Protein content of a commercial fermented cacao product

Cacao beans are fermented in heaps by yeasts and bacteria before drying and processing. This commercial product was lysed whole and searched against the Theobroma cacao proteome plus those of yeasts found in cacao fermentation, such as Saccharomyces cerevisiae, Kluyveromyces marxianus and Yarrowia lipolytica.

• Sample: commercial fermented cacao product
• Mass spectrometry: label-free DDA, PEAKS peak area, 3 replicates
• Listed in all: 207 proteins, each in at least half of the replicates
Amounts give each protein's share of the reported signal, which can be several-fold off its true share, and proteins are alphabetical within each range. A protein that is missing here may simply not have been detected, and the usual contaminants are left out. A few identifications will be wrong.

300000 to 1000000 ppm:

| gene | description |
| --- | --- |
| TCM_012658 | 21 kDa seed protein |
| TCM_020665 | Vicilin-A putative |

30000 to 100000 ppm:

| symbol | name |
| --- | --- |
| TCM_031073 | 2S albumin storage protein putative |

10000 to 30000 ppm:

| symbol | protein |
| --- | --- |
| TCM_026589 | Eukaryotic aspartyl protease family protein putative |

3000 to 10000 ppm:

| gene | description |
| --- | --- |
| TCM_012673 | 21 kDa seed protein |
| TCM_020975 | Peroxygenase 2 isoform 1 |
| TCM_026326 | Pathogenesis-related protein P2 isoform 1 |
| TCM_030267 | Saposin-like aspartyl protease family protein |
| TCM_042481 | Late embryogenesis abundant protein B19.1A |

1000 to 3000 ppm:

| gene | protein name |
| --- | --- |
| TCM_004867 | chitinase |
| TCM_014683 | Hydroxysteroid dehydrogenase 1 |
| TCM_015612 | Starch synthase chloroplastic/amyloplastic |
| TCM_016949 | Oleosin |
| TCM_017080 | Glyceraldehyde-3-phosphate dehydrogenase |
| TCM_022455 | Fructose-bisphosphate aldolase |
| TCM_026543 | Lipoxygenase |
| TCM_041085 | RmlC-like cupins superfamily protein putative |

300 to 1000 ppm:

| gene name | protein name |
| --- | --- |
| TCM_001141 | Lipase/lipooxygenase PLAT/LH2 family protein |
| TCM_005727 | Nucleoside diphosphate kinase |
| TCM_006835 | Dehydrin LEA putative |
| TCM_006886 | Glycine-rich RNA-binding protein 7 |
| TCM_007524 | Bifunctional inhibitor/lipid-transfer protein/seed storage 2S albumin superfamily protein putative |
| TCM_009119 | ATP synthase subunit beta |
| TCM_012568 | B-S glucosidase 44 isoform 1 |
| TCM_021086 | Pyruvate phosphate dikinase |
| TCM_022099 | GTP binding Elongation factor Tu family protein |
| TCM_022427 | phosphopyruvate hydratase |
| TCM_025717 | Serine protease inhibitor |
| TCM_026997 | Non-specific lipid-transfer protein |
| TCM_029926 | Larreatricin hydroxylase isoform 1 |
| TCM_030538 | Glycine-rich protein / oleosin putative |
| TCM_031775 | D-mannose binding lectin protein with Apple-like carbohydrate-binding domain putative |
| TCM_033353 | Phosphoglycerate kinase |
| TCM_035691 | Peroxidase |
| TCM_037346 | Heat-shock protein putative |
| TCM_043895 | Pathogenesis-related protein P2 |

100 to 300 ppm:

| gene name | protein name | matched species |
| --- | --- | --- |
| ATP2 | ATP synthase subunit beta, mitochondrial | Saccharomyces cerevisiae |
| PFP-BETA | Pyrophosphate--fructose 6-phosphate 1-phosphotransferase subunit beta | Theobroma cacao |
| TCM_001122 | Annexin | Theobroma cacao |
| TCM_002083 | Aspartic protease isoform 2 | Theobroma cacao |
| TCM_002492 | Glucose-1-phosphate adenylyltransferase | Theobroma cacao |
| TCM_006687 | Peptidyl-prolyl cis-trans isomerase | Theobroma cacao |
| TCM_012563 | B-S glucosidase 44 putative | Theobroma cacao |
| TCM_012671 | 21 kDa seed protein putative | Theobroma cacao |
| TCM_014749 | Alpha-mannosidase | Theobroma cacao |
| TCM_014984 | phosphopyruvate hydratase | Theobroma cacao |
| TCM_015479 | Ubiquitin supergroup Ribosomal protein L40e | Theobroma cacao |
| TCM_015982 | Small heat shock protein putative | Theobroma cacao |
| TCM_019712 | Non-specific lipid-transfer protein | Theobroma cacao |
| TCM_021659 | Stress induced protein | Theobroma cacao |
| TCM_021991 | Histone H2B | Theobroma cacao |
| TCM_022157 | Ribosomal protein L11 family protein | Theobroma cacao |
| TCM_022658 | Ribosomal protein S11 family protein isoform 1 | Theobroma cacao |
| TCM_024514 | glucan endo-1 3-beta-D-glucosidase | Theobroma cacao |
| TCM_024898 | NAD(P)-binding Rossmann-fold superfamily protein isoform 2 | Theobroma cacao |
| TCM_024900 | Late Embryogenesis Abundant 4-5 putative | Theobroma cacao |
| TCM_025862 | 5-methyltetrahydropteroyltriglutamate--homocysteine S-methyltransferase | Theobroma cacao |
| TCM_026413 | Cysteine synthase | Theobroma cacao |
| TCM_026544 | Lipoxygenase | Theobroma cacao |
| TCM_029923 | Larreatricin hydroxylase | Theobroma cacao |
| TCM_029925 | Polyphenol oxidase C-terminal domain-containing protein | Theobroma cacao |
| TCM_030571 | Fructose-bisphosphate aldolase | Theobroma cacao |
| TCM_032400 | Ribosomal protein S5/Elongation factor G/III/V family protein | Theobroma cacao |
| TCM_034390 | Catalase | Theobroma cacao |
| TCM_036223 | Hydroxysteroid 11-beta-dehydrogenase 1-like protein isoform 1 | Theobroma cacao |
| TCM_036433 | HSP20-like chaperones superfamily protein | Theobroma cacao |
| TCM_037054 | Cytosol aminopeptidase family protein | Theobroma cacao |
| TCM_037345 | 17.6 kDa class II heat shock protein | Theobroma cacao |
| TCM_037370 | 40S ribosomal protein S3 | Theobroma cacao |
| TCM_040401 | NAD(P)-binding Rossmann-fold superfamily protein isoform 1 | Theobroma cacao |
| TCM_041153 | Calmodulin 5 | Theobroma cacao |
| TCM_041584 | Histone H2B | Theobroma cacao |
| TCM_042121 | RuBisCO large subunit-binding protein subunit alpha isoform 2 | Theobroma cacao |
| TCM_042587 | Probable 7-methylxanthine methyltransferase 5 | Theobroma cacao |
| TCM_043022 | Histone H4 | Theobroma cacao |
| TCM_044386 | FASCICLIN-like arabinogalactan protein 16 isoform 1 | Theobroma cacao |
| TCM_045338 | Annexin | Theobroma cacao |
| TCM_045782 | Beta-tonoplast intrinsic protein | Theobroma cacao |

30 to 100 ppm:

| gene name | name |
| --- | --- |
| PFP-ALPHA | Pyrophosphate--fructose 6-phosphate 1-phosphotransferase subunit alpha |
| TCM_001053 | 40S ribosomal protein S6 |
| TCM_003975 | Ribosomal protein L14 |
| TCM_004643 | Adenine nucleotide alpha hydrolases-like superfamily protein |
| TCM_005484 | FASCICLIN-like arabinogalactan protein 8 |
| TCM_005626 | malate dehydrogenase |
| TCM_007131 | D-3-phosphoglycerate dehydrogenase |
| TCM_007428 | General regulatory factor 2 OMEGA |
| TCM_007430 | 40S ribosomal protein S6 |
| TCM_010298 | Major latex protein putative |
| TCM_011591 | Nodulin-related protein 1 putative |
| TCM_012100 | Glutaredoxin |
| TCM_013934 | Ribosomal protein S4 |
| TCM_014591 | Malate synthase |
| TCM_015252 | Heat shock protein 90.1 isoform 1 |
| TCM_015499 | Small heat shock protein isoform 1 |
| TCM_015568 | Actin 7 isoform 1 |
| TCM_016330 | Heat shock protein 90.1 |
| TCM_016858 | Aldehyde dehydrogenase 2B4 isoform 1 |
| TCM_016876 | Oxidoreductase zinc-binding dehydrogenase family protein isoform 1 |
| TCM_018364 | Voltage dependent anion channel 1 |
| TCM_018712 | Alpha-1 4 glucan phosphorylase |
| TCM_019845 | Chloroplast heat shock protein 70 isoform 3 |
| TCM_020180 | Cystatin |
| TCM_020603 | Amine oxidase |
| TCM_020890 | Malate dehydrogenase |
| TCM_020924 | Ribosomal protein L14 |
| TCM_021809 | HSP20-like chaperones superfamily protein |
| TCM_025037 | Ribosomal protein 5A |
| TCM_025950 | Superoxide dismutase |
| TCM_027158 | Phospholipase D |
| TCM_029686 | Xylem bark cysteine peptidase 3 isoform 1 |
| TCM_030579 | Heat shock protein 81.4 |
| TCM_030748 | 40S ribosomal protein S8 |
| TCM_031715 | Malate dehydrogenase |
| TCM_033903 | Acylamino-acid-releasing enzyme putative isoform 1 |
| TCM_034867 | 40S ribosomal protein S6 |
| TCM_035146 | Protein disulfide-isomerase |
| TCM_035711 | S18 ribosomal protein |
| TCM_036604 | Laccase |
| TCM_036608 | Laccase |
| TCM_037485 | Chaperonin 20 isoform 1 |
| TCM_037757 | Profilin |
| TCM_038368 | Cytochrome b-c1 complex subunit 7 |
| TCM_038931 | Xyloglucan endotransglucosylase/hydrolase |
| TCM_039855 | TCP-1/cpn60 chaperonin family protein |
| TCM_040531 | General regulatory factor 7 NU |
| TCM_040553 | Histone superfamily protein |
| TCM_041713 | HSP20-like chaperones superfamily protein |
| TCM_041714 | HSP20-like chaperones superfamily protein |
| TCM_041871 | Osmotin-like protein |
| TCM_041941 | HSP20-like chaperones superfamily protein |
| TCM_045111 | Eukaryotic aspartyl protease family protein |
| TCM_046682 | 3-hydroxyacyl-[acyl-carrier-protein] dehydratase |

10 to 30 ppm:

| gene | protein |
| --- | --- |
| CYN | Cyanate hydratase |
| TCM_000002 | Cystathionine beta-synthase (CBS) family protein isoform 1 |
| TCM_000096 | Basic chitinase |
| TCM_002572 | Ribosomal protein L5 B isoform 1 |
| TCM_003999 | 40S ribosomal protein S9 |
| TCM_004888 | Nitrogen regulatory protein P-II |
| TCM_005139 | Eukaryotic aspartyl protease family protein isoform 2 |
| TCM_005722 | Ras 5 |
| TCM_005890 | ADP/ATP carrier 2 |
| TCM_006606 | Plasma membrane intrinsic protein 2 8 isoform 1 |
| TCM_007348 | methylmalonate-semialdehyde dehydrogenase (CoA acylating) |
| TCM_010757 | Glyceraldehyde-3-phosphate dehydrogenase |
| TCM_010763 | 3-oxoacyl-[acyl-carrier-protein] reductase |
| TCM_010981 | phosphoglucomutase (alpha-D-glucose-1 6-bisphosphate-dependent) |
| TCM_011800 | Voltage dependent anion channel 1 isoform 1 |
| TCM_014018 | malate dehydrogenase |
| TCM_014230 | Heat shock protein 101 |
| TCM_014265 | Glycine-rich RNA-binding protein 3 |
| TCM_014608 | argininosuccinate synthase |
| TCM_014924 | Mitochondrion-localized small heat shock protein 23.6 putative isoform 1 |
| TCM_015165 | CAP160 protein putative |
| TCM_016516 | Heat shock protein 70 (Hsp 70) family protein |
| TCM_018718 | Insulinase (Peptidase family M16) protein isoform 2 |
| TCM_019840 | Ribosomal protein L5 B isoform 2 |
| TCM_020228 | Serine hydroxymethyltransferase |
| TCM_021084 | pyruvate phosphate dikinase |
| TCM_021253 | Sucrose synthase |
| TCM_021639 | PEBP (Phosphatidylethanolamine-binding protein) family protein |
| TCM_022426 | Glutaredoxin-dependent peroxiredoxin |
| TCM_025715 | Serine protease inhibitor |
| TCM_026650 | Rapid alkalinization factor 1 putative |
| TCM_026682 | Ribosomal protein L18 |
| TCM_029076 | RNA helicase |
| TCM_029248 | alanine transaminase |
| TCM_029251 | Pectinesterase |
| TCM_029710 | Ketol-acid reductoisomerase |
| TCM_030938 | Uncharacterized protein |
| TCM_031744 | Class I glutamine amidotransferase-like superfamily protein isoform 1 |
| TCM_033484 | Glyceraldehyde-3-phosphate dehydrogenase |
| TCM_034022 | Glucose-6-phosphate isomerase |
| TCM_034282 | Thioredoxin superfamily protein |
| TCM_036772 | Proteasome subunit beta |
| TCM_037320 | RNA helicase |
| TCM_038404 | Heat shock protein 70B |
| TCM_039756 | Biotin carboxylase |
| TCM_040900 | Pyrimidine 2 isoform 1 |
| TCM_041496 | Stress responsive A/B Barrel Domain |
| TCM_042578 | Probable 7-methylxanthine methyltransferase 2 |
| TCM_044679 | Alpha chain of nascent polypeptide associated complex |
| TCM_046686 | Ketol-acid reductoisomerase |
| TCM_046753 | Alpha-mannosidase |

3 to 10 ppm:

| gene name | name |
| --- | --- |
| TCM_005533 | transketolase |
| TCM_005556 | Uncharacterized protein |
| TCM_006138 | Elongation factor 1-gamma 3 isoform 1 |
| TCM_007119 | Mitochondrial HSO70 2 isoform 2 |
| TCM_012236 | Elongation factor Tu |
| TCM_014454 | Calcium-dependent phosphotriesterase superfamily protein putative |
| TCM_014583 | Glyceraldehyde-3-phosphate dehydrogenase |
| TCM_016026 | Cupredoxin superfamily protein isoform 1 |
| TCM_016272 | Plasma membrane intrinsic protein 1 4 isoform 1 |
| TCM_016775 | UTP--glucose-1-phosphate uridylyltransferase |
| TCM_020662 | Proteasome subunit beta |
| TCM_022154 | Plasma membrane intrinsic protein 2 |
| TCM_022624 | Small nuclear ribonucleoprotein G |
| TCM_025391 | Beta-amylase |
| TCM_029221 | Small ribosomal subunit protein uS2 |
| TCM_030837 | Aspartic proteinase A1 |
| TCM_036935 | Aspartate aminotransferase |
| TCM_037152 | Aspartate aminotransferase |
| TCM_041830 | Triosephosphate isomerase |
| TCM_042053 | Plasma membrane intrinsic protein 2 4 |
| TCM_042573 | Plasma membrane intrinsic protein 1 4 |
| TCM_042772 | Actin-11 isoform 2 |

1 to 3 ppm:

| gene | protein |
| --- | --- |
| TCM_036920 | NADP-dependent glyceraldehyde-3-phosphate dehydrogenase isoform 2 |
| TCM_042632 | HSP20 chaperones superfamily protein |

Two cacao seed proteins dominate: the vicilin-class globulin and the 21 kDa seed protein, both known as major storage proteins of cocoa beans; the vicilin-class globulin is the source of cocoa flavour precursors. Other seed components such as 2S albumin, oleosin, late embryogenesis abundant proteins and dehydrins follow. Yeast proteins are only a small share of the identifications.